## Penicillin-binding protein 4, putative (SAOUHSC_00646), Staphylococcus aureus

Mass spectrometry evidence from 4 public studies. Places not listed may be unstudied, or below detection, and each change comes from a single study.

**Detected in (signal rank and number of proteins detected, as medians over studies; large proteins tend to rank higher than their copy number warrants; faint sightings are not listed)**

cultured cells; rank 1000 of 1600 (2 studies, 980 to 1100)

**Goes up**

monensin-resistant mutant 3 vs susceptible parent strain — Staphylococcus aureus USA300 JE2 strains grown in Mueller-Hinton broth — 1.3x (n=2)

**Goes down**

A549 cell infection environment vs TSB medium — ciprofloxacin-sensitive Staphylococcus aureus (strain NCTC 8325 background) — 1.5x (n=3)